== Culture supernatant proteins of human kidney PDGFRβ+ mesenchymal cells after 72 h TGF-β1 versus untreated ==

Kidney PDGFRβ+ mesenchymal cells from human tissue serve as an in vitro model of the myofibroblast activation that drives renal fibrosis. Cultures in serum-free medium with ascorbate and crowding agents were given 10 ng/ml TGF-β1 or left untreated, and the proteins secreted into the medium after 72 h were collected by precipitation and compared.

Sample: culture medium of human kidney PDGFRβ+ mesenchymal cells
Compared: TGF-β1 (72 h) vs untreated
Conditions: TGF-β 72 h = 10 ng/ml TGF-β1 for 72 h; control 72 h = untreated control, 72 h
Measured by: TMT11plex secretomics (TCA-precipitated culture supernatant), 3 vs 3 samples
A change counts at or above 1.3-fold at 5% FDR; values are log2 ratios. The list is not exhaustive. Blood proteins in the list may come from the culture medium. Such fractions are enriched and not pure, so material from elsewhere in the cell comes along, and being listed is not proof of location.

Of 2648 proteins compared, 130 were higher and 87 lower in “TGF-β 72 h” than in “control 72 h”.

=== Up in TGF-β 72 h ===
SFRP2 (Secreted frizzled-related protein 2): +3.3, 3/3 agree
POSTN (Periostin): +2.3, 3/3 agree
TGFBI (Transforming growth factor-beta-induced protein ig-h3): +2.0, 3/3 agree
COL16A1 (Collagen alpha-1(XVI) chain): +2.0, 2/2 agree
LTBP2 (Latent-transforming growth factor beta-binding protein 2): +1.9, 3/3 agree
TNC (Tenascin): +1.8, 3/3 agree
MMP14 (Matrix metalloproteinase-14): +1.8, 3/3 agree
BGN (Biglycan): +1.8, 3/3 agree
GDF6 (Growth/differentiation factor 6): +1.7, 3/3 agree
OLFML2B (Olfactomedin-like protein 2B): +1.6, 3/3 agree
GALNT16 (Polypeptide N-acetylgalactosaminyltransferase 16): +1.5, 3/3 agree
IGFBP3 (Insulin-like growth factor-binding protein 3): +1.5, 3/3 agree
FBN1 (Fibrillin-1): +1.5, 3/3 agree
COL6A3 (Collagen alpha-3(VI) chain): +1.4, 2/2 agree
COL4A1 (Collagen alpha-1(IV) chain): +1.4, 3/3 agree
IGFBP7 (Insulin-like growth factor-binding protein 7): +1.3, 3/3 agree
SERPINE1 (Plasminogen activator inhibitor 1): +1.3, 3/3 agree
COL5A1 (Collagen alpha-1(V) chain): +1.3, 3/3 agree
HTRA1 (Serine protease HTRA1): +1.3, 3/3 agree
HAPLN3 (Hyaluronan and proteoglycan link protein 3): +1.2, 3/3 agree
PLXDC2 (Plexin domain-containing protein 2): +1.2, 3/3 agree
MMP2 (72 kDa type IV collagenase): +1.2, 3/3 agree
MMP11 (Stromelysin-3): +1.2, 3/3 agree
LMCD1 (LIM and cysteine-rich domains protein 1): +1.1, 3/3 agree
ADAMTS7 (A disintegrin and metalloproteinase with thrombospondin motifs 7): +1.1, 3/3 agree
SEMA3C (Semaphorin-3C): +1.1, 3/3 agree
GREM1 (Gremlin-1): +1.0, 3/3 agree
COL4A2 (Collagen alpha-2(IV) chain): +1.0, 3/3 agree
INHBA (Inhibin beta A chain): +1.0, 3/3 agree
IL11 (Interleukin-11): +1.0, 3/3 agree
IPO11 (Importin-11): +1.0, 3/3 agree
MARCKSL1 (MARCKS-related protein): +1.0, 3/3 agree
LIF (Leukemia inhibitory factor): +1.0, 3/3 agree
IGFBP2 (Insulin-like growth factor-binding protein 2): +1.0, 2/2 agree
COL7A1 (Collagen alpha-1(VII) chain): +1.0, 3/3 agree
AMIGO2 (Amphoterin-induced protein 2): +1.0, 3/3 agree
ENO3 (Beta-enolase): +1.0, 3/3 agree
ADAM19 (Disintegrin and metalloproteinase domain-containing protein 19): +0.9, 3/3 agree
SERPINE2 (Glia-derived nexin): +0.9, 3/3 agree
ADGRG1 (Adhesion G-protein coupled receptor G1): +0.9, 3/3 agree
HMCN1 (Hemicentin-1): +0.9, 3/3 agree
MARCKS (Myristoylated alanine-rich C-kinase substrate): +0.9, 3/3 agree
MATN3 (Matrilin-3): +0.9, 3/3 agree
SSC5D (Soluble scavenger receptor cysteine-rich domain-containing protein SSC5D): +0.9, 3/3 agree
NRP2 (Neuropilin-2): +0.9, 3/3 agree
PHACTR4 (Phosphatase and actin regulator 4): +0.9, 2/2 agree
STC1 (Stanniocalcin-1): +0.8, 3/3 agree
CDH11 (Cadherin-11): +0.8, 3/3 agree
ADAM12 (Disintegrin and metalloproteinase domain-containing protein 12): +0.8, 3/3 agree
CALU (Calumenin): +0.8, 3/3 agree
COL11A1 (Collagen alpha-1(XI) chain): +0.8, 3/3 agree
MRC2 (C-type mannose receptor 2): +0.8, 3/3 agree
SPARC (SPARC): +0.8, 3/3 agree
PTK7 (Inactive tyrosine-protein kinase 7): +0.8, 3/3 agree
PXDN (Peroxidasin homolog): +0.8, 3/3 agree
SH3KBP1 (SH3 domain-containing kinase-binding protein 1): +0.8, 3/3 agree
PPHLN1 (Periphilin-1): +0.7, 3/3 agree
LTBP3 (Latent-transforming growth factor beta-binding protein 3): +0.7, 3/3 agree
CRIM1 (Cysteine-rich motor neuron 1 protein): +0.7, 3/3 agree
CSPG4 (Chondroitin sulfate proteoglycan 4): +0.7, 3/3 agree
DCBLD1 (Discoidin, CUB and LCCL domain-containing protein 1): +0.7, 3/3 agree
S100A11 (Protein S100-A11): +0.7, 3/3 agree
RFC1 (Replication factor C subunit 1): +0.7, 3/3 agree
CLSTN2 (Calsyntenin-2): +0.7, 3/3 agree
UCHL5 (Ubiquitin carboxyl-terminal hydrolase isozyme L5): +0.7, 2/2 agree
TP53I3 (Quinone oxidoreductase PIG3): +0.7, 3/3 agree
CTHRC1 (Collagen triple helix repeat-containing protein 1): +0.7, 3/3 agree
SEMA7A (Semaphorin-7A): +0.7, 3/3 agree
PTPRK (Receptor-type tyrosine-protein phosphatase kappa): +0.7, 3/3 agree
NTM (Neurotrimin): +0.7, 3/3 agree
VCAN (Versican core protein): +0.7, 3/3 agree
LAMB1 (Laminin subunit beta-1): +0.6, 3/3 agree
CCNK (Cyclin-K): +0.6, 3/3 agree
HSPB1 (Heat shock protein beta-1): +0.6, 3/3 agree
LFNG (Beta-1,3-N-acetylglucosaminyltransferase lunatic fringe): +0.6, 3/3 agree
PHLDB1 (Pleckstrin homology-like domain family B member 1): +0.6, 3/3 agree
SUSD5 (Sushi domain-containing protein 5): +0.6, 3/3 agree
LTBP4 (Latent-transforming growth factor beta-binding protein 4): +0.6, 3/3 agree
ATRN (Attractin): +0.6, 3/3 agree
LAMC1 (Laminin subunit gamma-1): +0.6, 3/3 agree
CNOT3 (CCR4-NOT transcription complex subunit 3): +0.6, 3/3 agree
THBS1 (Thrombospondin-1): +0.6, 3/3 agree
GALNT2 (Polypeptide N-acetylgalactosaminyltransferase 2): +0.6, 3/3 agree
CACHD1 (VWFA and cache domain-containing protein 1): +0.6, 3/3 agree
CRIP2 (Cysteine-rich protein 2): +0.6, 3/3 agree
TLL1 (Tolloid-like protein 1): +0.6, 3/3 agree
GAS6 (Growth arrest-specific protein 6): +0.6, 3/3 agree
ADAMTSL3 (ADAMTS-like protein 3): +0.6, 3/3 agree
NOP14 (Nucleolar protein 14): +0.6, 3/3 agree
FHL2 (Four and a half LIM domains protein 2): +0.6, 3/3 agree
GPC4 (Glypican-4): +0.6, 3/3 agree
PRSS23 (Serine protease 23): +0.6, 3/3 agree
LSM14A (Protein LSM14 homolog A): +0.6, 3/3 agree
PDGFC (Platelet-derived growth factor C): +0.6, 3/3 agree
GALNT10 (Polypeptide N-acetylgalactosaminyltransferase 10): +0.6, 3/3 agree
LAMA5 (Laminin subunit alpha-5): +0.6, 3/3 agree
COL6A2 (Collagen alpha-2(VI) chain): +0.5, 3/3 agree
BASP1 (Brain acid soluble protein 1): +0.5, 3/3 agree
ACAA2 (3-ketoacyl-CoA thiolase, mitochondrial): +0.5, 3/3 agree
MAMDC2 (MAM domain-containing protein 2): +0.5, 3/3 agree
PAPOLA (Poly(A) polymerase alpha): +0.5, 3/3 agree
PDIA5 (Protein disulfide-isomerase A5): +0.5, 3/3 agree
FN1 (Fibronectin): +0.5, 3/3 agree
LOX (Protein-lysine 6-oxidase): +0.5, 3/3 agree
THBS2 (Thrombospondin-2): +0.5, 3/3 agree
TAGLN (Transgelin): +0.5, 3/3 agree
EPHB4 (Ephrin type-B receptor 4): +0.5, 3/3 agree
CCN2 (CCN family member 2): +0.5, 3/3 agree
BMP1 (Bone morphogenetic protein 1): +0.5, 3/3 agree
SLC39A10 (Zinc transporter ZIP10): +0.5, 3/3 agree
CALD1 (Caldesmon): +0.5, 3/3 agree
LAMA1 (Laminin subunit alpha-1): +0.5, 3/3 agree
SDF4 (45 kDa calcium-binding protein): +0.5, 3/3 agree
MACROH2A1 (Core histone macro-H2A.1): +0.5, 3/3 agree
SIRPA (Tyrosine-protein phosphatase non-receptor type substrate 1): +0.5, 3/3 agree
MCAM (Cell surface glycoprotein MUC18): +0.5, 3/3 agree
NRG1 (Pro-neuregulin-1, membrane-bound isoform): +0.5, 3/3 agree
SLTM (SAFB-like transcription modulator): +0.5, 3/3 agree
NUCB1 (Nucleobindin-1): +0.5, 3/3 agree
EPHB2 (Ephrin type-B receptor 2): +0.5, 3/3 agree
PDLIM7 (PDZ and LIM domain protein 7): +0.4, 3/3 agree
CPSF6 (Cleavage and polyadenylation specificity factor subunit 6): +0.4, 3/3 agree
ARHGAP5 (Rho GTPase-activating protein 5): +0.4, 3/3 agree
MYLK (Myosin light chain kinase, smooth muscle): +0.4, 3/3 agree
DDR1 (Epithelial discoidin domain-containing receptor 1): +0.4, 3/3 agree
LRP1 (Prolow-density lipoprotein receptor-related protein 1): +0.4, 3/3 agree
TPM1 (Tropomyosin alpha-1 chain): +0.4, 3/3 agree
IGF2R (Cation-independent mannose-6-phosphate receptor): +0.4, 3/3 agree
PLOD2 (Procollagen-lysine,2-oxoglutarate 5-dioxygenase 2): +0.4, 3/3 agree
PLCB3 (1-phosphatidylinositol 4,5-bisphosphate phosphodiesterase beta-3): +0.4, 3/3 agree

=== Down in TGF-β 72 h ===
CPA4 (Carboxypeptidase A4): -1.4, 3/3 agree
LRRN4 (Leucine-rich repeat neuronal protein 4): -1.4, 3/3 agree
NIT1 (Deaminated glutathione amidase): -1.3, 3/3 agree
GDF5 (Growth/differentiation factor 5): -1.2, 3/3 agree
CLU (Clusterin): -1.2, 3/3 agree
IGFBP6 (Insulin-like growth factor-binding protein 6): -1.1, 3/3 agree
C4A (Complement C4-A): -1.0, 3/3 agree
PTX3 (Pentraxin-related protein PTX3): -1.0, 3/3 agree
CFB (Complement factor B): -1.0, 3/3 agree
OAF (Out at first protein homolog): -1.0, 3/3 agree
COL1A2 (Collagen alpha-2(I) chain): -1.0, 3/3 agree
MOV10 (Helicase MOV-10): -1.0, 3/3 agree
C1QBP (Complement component 1 Q subcomponent-binding protein, mitochondrial): -0.9, 3/3 agree
SET (Protein SET): -0.8, 3/3 agree
S100A6 (Protein S100-A6): -0.8, 3/3 agree
TMEM109 (Voltage-gated monoatomic cation channel TMEM109): -0.8, 3/3 agree
HNRNPA0 (Heterogeneous nuclear ribonucleoprotein A0): -0.8, 3/3 agree
CPE (Carboxypeptidase E): -0.8, 3/3 agree
PTGDS (Prostaglandin-H2 D-isomerase): -0.8, 3/3 agree
TCN2 (Transcobalamin-2): -0.7, 3/3 agree
ATP5F1A (ATP synthase F(1) complex subunit alpha, mitochondrial): -0.7, 3/3 agree
GCNT1 (Beta-1,3-galactosyl-O-glycosyl-glycoprotein beta-1,6-N-acetylglucosaminyltransferase): -0.7, 3/3 agree
PDIA6 (Protein disulfide-isomerase A6): -0.7, 3/3 agree
LMAN2 (Vesicular integral-membrane protein VIP36): -0.7, 3/3 agree
ABI3BP (Target of Nesh-SH3): -0.7, 3/3 agree
ANP32B (Acidic leucine-rich nuclear phosphoprotein 32 family member B): -0.7, 3/3 agree
ANP32A (Acidic leucine-rich nuclear phosphoprotein 32 family member A): -0.7, 3/3 agree
PTMS (Parathymosin): -0.7, 3/3 agree
DDX10 (Probable ATP-dependent RNA helicase DDX10): -0.7, 3/3 agree
C1S (Complement C1s subcomponent): -0.6, 3/3 agree
C1R (Complement C1r subcomponent): -0.6, 3/3 agree
MX1 (Interferon-induced GTP-binding protein Mx1): -0.6, 3/3 agree
SLC3A2 (Amino acid transporter heavy chain SLC3A2): -0.6, 3/3 agree
C1RL (Complement C1r subcomponent-like protein): -0.6, 3/3 agree
NTNG1 (Netrin-G1): -0.6, 3/3 agree
QSOX1 (Sulfhydryl oxidase 1): -0.6, 3/3 agree
LGALS1 (Galectin-1): -0.6, 3/3 agree
PDIA4 (Protein disulfide-isomerase A4): -0.6, 3/3 agree
CALR (Calreticulin): -0.6, 3/3 agree
P4HB (Protein disulfide-isomerase): -0.6, 3/3 agree
TFPI (Tissue factor pathway inhibitor): -0.6, 3/3 agree
PAPLN (Papilin): -0.5, 3/3 agree
SNRPB2 (U2 small nuclear ribonucleoprotein B''): -0.5, 3/3 agree
STC2 (Stanniocalcin-2): -0.5, 3/3 agree
IGFBP4 (Insulin-like growth factor-binding protein 4): -0.5, 3/3 agree
ATP5F1B (ATP synthase F(1) complex subunit beta, mitochondrial): -0.5, 3/3 agree
HLA-C (HLA class I histocompatibility antigen, C alpha chain): -0.5, 3/3 agree
HNRNPA3 (Heterogeneous nuclear ribonucleoprotein A3): -0.5, 3/3 agree
PSMB10 (Proteasome subunit beta type-10): -0.5, 3/3 agree
COCH (Cochlin): -0.5, 3/3 agree
TUBB (Tubulin beta chain): -0.5, 3/3 agree
PROS1 (Vitamin K-dependent protein S): -0.5, 3/3 agree
TUBA1C (Tubulin alpha-1C chain): -0.5, 3/3 agree
SFRP1 (Secreted frizzled-related protein 1): -0.5, 3/3 agree
TUBA1B (Tubulin alpha-1B chain): -0.5, 3/3 agree
LGALS3BP (Galectin-3-binding protein): -0.5, 3/3 agree
PAM (Peptidyl-glycine alpha-amidating monooxygenase): -0.5, 3/3 agree
SNX9 (Sorting nexin-9): -0.5, 3/3 agree
RBBP7 (Histone-binding protein RBBP7): -0.5, 3/3 agree
STAT1 (Signal transducer and activator of transcription 1-alpha/beta): -0.5, 3/3 agree
BDNF (Neurotrophic factor BDNF precursor form): -0.5, 3/3 agree
FBLN7 (Fibulin-7): -0.5, 3/3 agree
C1GALT1C1 (C1GALT1-specific chaperone 1): -0.5, 3/3 agree
RPL9 (Large ribosomal subunit protein uL6): -0.5, 3/3 agree
ANXA3 (Annexin A3): -0.5, 3/3 agree
NECTIN2 (Nectin-2): -0.5, 3/3 agree
TUBB2B (Tubulin beta-2B chain): -0.5, 3/3 agree
PSMB8 (Proteasome subunit beta type-8): -0.5, 3/3 agree
B4GAT1 (Beta-1,4-glucuronyltransferase 1): -0.4, 3/3 agree
TUBB4B (Tubulin beta-4B chain): -0.4, 3/3 agree
TUBB2A (Tubulin beta-2A chain): -0.4, 3/3 agree
RBBP4 (Histone-binding protein RBBP4): -0.4, 3/3 agree
ACAT1 (Acetyl-CoA acetyltransferase, mitochondrial): -0.4, 3/3 agree
TINAGL1 (Tubulointerstitial nephritis antigen-like): -0.4, 3/3 agree
MSLN (Mesothelin): -0.4, 3/3 agree
HSPG2 (Basement membrane-specific heparan sulfate proteoglycan core protein): -0.4, 3/3 agree
TUBA4A (Tubulin alpha-4A chain): -0.4, 3/3 agree
PSG4 (Pregnancy-specific beta-1-glycoprotein 4): -0.4, 3/3 agree
NQO1 (NAD(P)H dehydrogenase [quinone] 1): -0.4, 3/3 agree
FUCA2 (Plasma alpha-L-fucosidase): -0.4, 3/3 agree
PSAP (Prosaposin): -0.4, 3/3 agree
ADAMTSL1 (ADAMTS-like protein 1): -0.4, 3/3 agree
EEF1A1 (Elongation factor 1-alpha 1): -0.4, 3/3 agree
PTGR1 (Prostaglandin reductase 1): -0.4, 3/3 agree
ECH1 (Delta(3,5)-Delta(2,4)-dienoyl-CoA isomerase, mitochondrial): -0.4, 3/3 agree
COL12A1 (Collagen alpha-1(XII) chain): -0.4, 3/3 agree
PSMA6 (Proteasome subunit alpha type-6): -0.4, 3/3 agree

The Wnt modulator SFRP2 shows the largest increase, alongside periostin, TGFBI, COL16A1, tenascin-C, biglycan, fibrillin-1 and collagens IV, V and VI. Complement C4A and factor B, IGFBP6, PTX3 and clusterin decrease. The supernatant holds only soluble material, so collagen I, which falls here, may be moving into the deposited matrix rather than being made less.